## Macaca fascicularis SCO2 protein (EGM_02844)

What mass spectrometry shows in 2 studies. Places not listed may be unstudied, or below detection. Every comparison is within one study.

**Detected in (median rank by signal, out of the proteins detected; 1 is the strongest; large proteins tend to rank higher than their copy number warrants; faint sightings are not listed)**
liver	#2000 of 4300 (1 study)
cerebral cortex	#2800 of 5300 (1 study)
spinal cord	#3300 of 5200 (1 study)